## Mus musculus Lysophosphatidylcholine acyltransferase 2 (Lpcat2)

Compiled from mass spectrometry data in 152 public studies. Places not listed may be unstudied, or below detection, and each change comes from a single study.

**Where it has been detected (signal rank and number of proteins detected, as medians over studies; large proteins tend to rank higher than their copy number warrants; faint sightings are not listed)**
microglia; #200 of 6000 (9 studies, middle half 99 to 260)
spinal cord macrophages; #460 of 8400 (1 study)
tendon; #300 of 2300 (1 study)
cultured microglia; #580 of 7000 (1 study)
splenic red pulp macrophages; #680 of 6400 (1 study)
cortical GFP-negative cells; #670 of 3900 (2 studies, 590 to 750)
bone marrow neutrophils; #700 of 4000 (3 studies, 620 to 1100)
Hoxb8-derived neutrophils; #740 of 3900 (1 study)
peritoneal macrophages; #1000 of 6800 (1 study)
forebrain; #1100 of 7600 (1 study)
mast cells; #1100 of 6600 (1 study)
lung fibroblasts; #1200 of 7100 (1 study)
lung neutrophils; #960 of 4000 (2 studies, 570 to 1300)
blood basophils; #970 of 3700 (1 study)
inhibitory forebrain neurons; #1000 of 3800 (1 study)
bone marrow-derived dendritic cells (Mus musculus with Murine coronavirus); #820 of 2600 (1 study)
synovial fluid cells; #930 of 3100 (1 study)
bone marrow-derived dendritic cells; #930 of 2900 (2 studies, 760 to 1100)
monocytic MDSCs; #800 of 1900 (1 study)
preosteoclasts; #1400 of 5600 (1 study)
blood myeloid cells; #1500 of 6000 (1 study)
bone marrow-derived macrophages; #1400 of 5100 (11 studies, middle half 1200 to 2000)
B16-F10 cells; #1800 of 7400 (1 study)
bone marrow-derived macrophages (Mus musculus with Mycobacterium avium); #1000 of 2100 (1 study)
peritoneal mast cells; #1500 of 4700 (1 study)
B16 cells; #1700 of 5600 (1 study)
J774A.1 cells; #1700 of 5900 (1 study)
Hoxb8 progenitor cells; #1600 of 4800 (1 study)
brain endothelial cells; #1600 of 4900 (4 studies, 1500 to 2000)
cancer-associated fibroblasts; #1800 of 5500 (1 study)
calvaria; #1600 of 4600 (1 study)
peritoneal exudate cells; #1700 of 4700 (1 study)
RAW264.7 cells; #1800 of 5300 (3 studies, 560 to 2200)
lineage-negative bone marrow cells; #1700 of 4000 (1 study)
ileum; #2100 of 6100 (1 study)
forearm bone; #2200 of 6400 (1 study)
Hoxb8-derived macrophages; #2000 of 5100 (2 studies, 1500 to 2500)
Hoxb8-FL cells; #1400 of 2600 (1 study)
kidney abscess (Mus musculus with Staphylococcus aureus); #1300 of 2100 (1 study)
pelvis; #2200 of 6100 (1 study)
proximal colon; #2200 of 5900 (1 study)
femur; #2300 of 6200 (1 study)
lung tumor; #2200 of 5500 (1 study)
spleen; #2700 of 8100 (7 studies, 2100 to 5200)
colon epithelium (Mus musculus with Citrobacter rodentium); #2400 of 6300 (1 study)
marginal zone B cells; #2200 of 4900 (1 study)
splenic marginal zone B cells; #2200 of 4900 (1 study)
lung; #2400 of 6000 (4 studies, 1400 to 4800)
colon; #2900 of 8200 (4 studies, 2500 to 4300)
thymus; #2900 of 7900 (2 studies, 2500 to 3200)
paw skin; #2700 of 6900 (2 studies, 2300 to 3100)
distal colon; #2500 of 6000 (1 study)
cortical thymic epithelial cells; #1800 of 2900 (1 study)
liver-recruited macrophages; #2300 of 4600 (1 study)
gastric epithelial cells; #2300 of 4400 (1 study)
retina; #2700 of 6100 (5 studies, 440 to 3400)
blood progenitor cells; #3400 of 8300 (1 study)
MEF cells; #2700 of 5100 (1 study)
cortex; #3100 of 6700 (1 study)
bone marrow; #3400 of 7600 (2 studies, 3300 to 3400)
podocytes; #3300 of 7400 (1 study)
macrophages; #3000 of 5500 (2 studies, 2300 to 3600)
intestine; #3800 of 8000 (1 study)
sciatic nerve; #3700 of 7100 (2 studies, 2700 to 4600)
prefrontal cortex; #3500 of 6200 (1 study)
intestinal epithelial cells; #3800 of 7300 (1 study)
mini-oocytes; #3500 of 6000 (1 study)
small intestine; #3800 of 6900 (1 study)
BMA3.1A7 cells; #3400 of 5500 (1 study)
immortalized macrophages; #3300 of 4900 (1 study)
immortalized bone marrow-derived macrophages; #3300 of 5100 (1 study)
stomach; #4100 of 7700 (3 studies, 4100 to 5300)
liver; #3900 of 6800 (4 studies, 3200 to 7200)
hippocampus; #3900 of 6800 (5 studies, 2600 to 5200)
hematopoietic progenitor cells; #3900 of 6600 (1 study)
IMG microglial cells; #4300 of 7700 (2 studies, 3400 to 5200)
colon epithelial cells; #4200 of 6800 (3 studies, 3100 to 4500)
striatum; #4800 of 8800 (1 study)
mIMCD3 cells; #3800 of 5400 (1 study)
BV-2 cells; #4300 of 7100 (2 studies, 4000 to 4700)
spermatogonia; #4500 of 7300 (1 study)
jejunum; #4700 of 7600 (2 studies, 3600 to 5800)
B cells; #4200 of 6000 (1 study)
N9 microglia; #4300 of 6300 (1 study)
ovary; #4700 of 6900 (2 studies, 4000 to 5400)
thalamus; #5300 of 8800 (1 study)
dorsal root ganglion; #4900 of 7500 (2 studies, 3100 to 6800)
cerebral cortex; #5300 of 8600 (1 study)
brain; #4800 of 6900 (3 studies, 3700 to 6600)
gonadal white adipocytes; #5200 of 7600 (1 study)
testis; #5900 of 9600 (2 studies, 4300 to 7400)
thoracic aorta; #5400 of 7900 (1 study)
glomeruli; #6800 of 9700 (1 study)

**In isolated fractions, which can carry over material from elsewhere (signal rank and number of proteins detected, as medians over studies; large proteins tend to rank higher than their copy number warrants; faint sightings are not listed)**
bone marrow-derived dendritic cells, phagosomes; #120 of 2300 (1 study)
retina, membranes; #340 of 4200 (1 study)
brain and spinal cord, myelin; #620 of 4400 (1 study)
brain microvessels, microvascular fragments; #2000 of 9100 (1 study)
bone marrow, membranes; #2100 of 8500 (1 study)

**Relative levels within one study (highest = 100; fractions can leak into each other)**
microglia 100, cultured microglia 30, BV-2 cells 1
paw skin 100, dorsal spinal cord 46, sciatic nerve 26, dorsal root ganglion 14

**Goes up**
LPS (10 ng/ml, 24 h) vs untreated [bone marrow-derived macrophages differentiated in vitro with M-CSF from C57BL/6J mice]: 1.8x (n=4)
PGN4.9 nanoadjuvant vs no nanoadjuvant, in IL-4-polarised macrophages [bone marrow-derived macrophages from C57BL/6 mice differentiated in culture with M-CSF]: 2.5x (n=3)
germline Ucp1 knockout vs wild type [brown adipose tissue of adult mice]: 1.6x (n=8)
DSS colitis vs untreated [FFPE colon tissue of mice]: 2.1x (n=3)
wild-type C. rodentium-attached cells (6 dpi) vs uninfected [EpCAM+ colonic epithelial cells sorted from distal colon of C57BL/6 mice]: 1.6x (n=3)
CRM12 C. rodentium-attached cells (6 dpi) vs uninfected [EpCAM+ colonic epithelial cells sorted from distal colon of C57BL/6 mice]: 1.6x (n=3)
lysolecithin lesion at 7 dpi vs no injection [corpus callosum of mice]: 3.6x (n=4)
lysolecithin lesion at 14 dpi vs no injection [corpus callosum of mice]: 4.9x (n=5)
Elp3 knockout vs control, both DMSO [mouse EPP2 pancreatic cancer cells with doxycycline-induced Cas9]: 1.6x (n=5)
Ctu1 knockout vs control, both with 50 nM rapamycin [mouse EPP2 pancreatic cancer cells with doxycycline-induced Cas9]: 2x (n=5)
Elp3 knockout vs control, both with 50 nM rapamycin [mouse EPP2 pancreatic cancer cells with doxycycline-induced Cas9]: 2.5x (n=5)
50 nM rapamycin (40 h) vs DMSO in Ctu1 knockout cells [mouse EPP2 pancreatic cancer cells with doxycycline-induced Cas9]: 1.7x (n=5)
50 nM rapamycin (40 h) vs DMSO in Elp3 knockout cells [mouse EPP2 pancreatic cancer cells with doxycycline-induced Cas9]: 1.9x (n=5)
medium from Atg7 knockout adipocytes vs medium from wild type adipocytes, both on high-fat diet [medium conditioned for 24 h by gonadal white adipose tissue adipocytes from high-fat-diet-fed mice]: 2.4x (n=4)
day 4 neutrophils vs day 0 progenitors, control cells [neutrophils differentiated from mouse Hoxb8 cells for 4 days vs mouse Hoxb8 cell-derived progenitors, before differentiation]: 2.7x (n=3)
LPS (24 h) vs untreated, in wild type cells [immortalized adult-derived mouse microglial (IMG) cells]: 1.8x (n=3)
LPS (24 h) vs untreated, in Kdm5b knockout cells [immortalized adult-derived mouse microglial (IMG) cells]: 1.7x (n=3)
wild-type Citrobacter rodentium infection vs uninfected [intestinal epithelial cells isolated from the colon of mice]: 1.5x (n=2)
liver-specific Uox knockout vs control [kidney of mice with hepatocyte-specific Uox deletion and control mice]: 2.2x (n=6)
AML1-ETO-driven vs MLL-AF9-driven leukemia [leukemia stem cell-enriched GFP+Kit+ bone marrow cells from mice transplanted with LSK cells transduced with an oncogene]: 6.9x (n=4)
NPLC0393 vs no NPLC0393, both with CCl4 [liver of male C57BL/6 mice]: 2x (n=3)
hepatocyte Tsc1 knockout with RagA GTP vs wild type [livers of adult female mice after 24 h fasting]: 1.4x (n=4)
advanced NASH (fibrotic) vs normal [liver of mice]: 2.5x (n=8)
hepatocyte-specific Atg7 knockout vs control [cytoplasmic fraction of livers from 3-month-old C57BL/6 mice]: 11x
hepatocyte Atg7 knockout with p62 S351A vs control [cytoplasmic fraction of livers from 3-month-old C57BL/6 mice]: 6.4x
fast food-mimicking diet vs low-fat diet, both at 22 °C for 24 weeks [liver of adult male mice]: 5.1x (n=6)
bleomycin-induced fibrosis at day 28 vs healthy day 0 [lung tissue of mice]: 2.7x (n=4)
bleomycin vs saline, in Vcan heterozygous mice [lung tissue of mice]: quantified only in Vcan+/- bleomycin (n=3)
bleomycin (21 days) vs PBS, in wild type [lung of adult C57BL/6J mice]: 1.4x (n=3)
32 °C vs 37 °C, both in 350 mOsm/l medium [quiescent primary lung fibroblasts from mice, grown to confluence in culture]: 2.2x (n=2)
poly(I:C) (10 µg/ml, 24 h) vs untrained [macrophages differentiated in culture from mouse Hoxb8 progenitors with M-CSF]: 2x (n=4)
Ndufs4 knockout vs non-targeting control [allograft tumors of mouse melanoma cells grown in C57BL/6 mice]: 1.9x (n=4)
cerulein-induced acute pancreatitis vs sham [pancreas of mice]: 1.8x (n=6)
Pkp2 conditional knockout vs control [right ventricle of mice]: 1.7x (n=5)
spared nerve injury vs sham surgery, 14 days after [sciatic nerve of 4-week-old female mice]: 1.6x (n=5)
spared nerve injury vs sham surgery, 7 days after [sciatic nerve of 12-week-old male mice]: 1.5x (n=6)
spared nerve injury vs sham surgery, 14 days after [sciatic nerve of 4-week-old male mice]: 1.6x (n=6)
4 weeks vs 1 week of age [spleen of C57BL/6J mice]: 1.7x (n=10)

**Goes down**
LPS and IL-4 (24 h) vs naive [CD19+ B cells sorted from lymph nodes of adult C57BL/6 mice]: 3.5x (n=3)
anti-CD40 (40 h) vs naive [B cells purified from lymph nodes of adult C57BL/6 mice]: 1.7x (n=3)
anti-CD40 + IL-4 (40 h) vs naive [B cells purified from lymph nodes of adult C57BL/6 mice]: 21x (n=3)
anti-IgM (40 h) vs naive [B cells purified from lymph nodes of adult C57BL/6 mice]: 47x (n=3)
anti-IgM + anti-CD40 (40 h) vs naive [B cells purified from lymph nodes of adult C57BL/6 mice]: 25x (n=3); this study has 2 more such comparisons
GATA-2 -77 enhancer mutant vs wild type [FACS-sorted blood progenitor cells from mice]: 2.7x (n=3)
LPS plus dexamethasone vs LPS alone (24 h) [bone marrow-derived macrophages differentiated in vitro with M-CSF from C57BL/6J mice]: 1.6x (n=4)
high-fat diet-induced obesity vs chow-fed control [inguinal white adipose tissue of adult male C57BL/6J mice]: 3.1x (n=5)
APP NL-G-F knock-in vs wild type, 6 months old [CD11b-positive microglia isolated from cerebrum of mice]: 1.6x (n=3)
APP NL-G-F knock-in vs wild type, 12 months old [CD11b-positive microglia isolated from cerebrum of mice]: 1.9x (n=3)

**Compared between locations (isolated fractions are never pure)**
isolated brain endothelial cells vs full brain tissue [Mus musculus]: 14x higher (n=4)
GFP-positive interneurons vs GFP-negative cells, both sham [Mus musculus]: quantified only in GFP- sham (n=6)
cTECs vs mTECs [Mus musculus]: 1.5x higher (n=3)
dorsal spinal cord vs dorsal root ganglia [Mus musculus]: 3.2x higher (n=6)
pDC vs cDC2 [Mus musculus]: 2.4x lower (n=4)

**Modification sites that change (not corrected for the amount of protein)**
S480 phosphorylation (Q8BYI6): 450 mOsm/l medium vs 350 mOsm/l control, both at 37 °C [quiescent primary lung fibroblasts from mice, grown to confluence in culture]: 1.4x lower (n=2)